## hsf-1 (Heat shock transcription factor hsf-1) in Caenorhabditis elegans

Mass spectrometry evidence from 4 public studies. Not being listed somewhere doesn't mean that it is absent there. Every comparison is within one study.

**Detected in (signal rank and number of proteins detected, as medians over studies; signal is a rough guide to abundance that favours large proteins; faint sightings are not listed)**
- whole animal — #1800 of 6000 (1 study)
- whole body — #3400 of 5100 (2 studies, 3300 to 3600)
- young adult — #3800 of 5400 (1 study)

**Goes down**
- whole Caenorhabditis elegans worms; ufd-3 mutant vs wild type: 3.3× (n=3)
- whole adult Caenorhabditis elegans worms fed E. coli HT115; adult day 12 vs adult day 2, both control RNAi: 1.5× (n=5)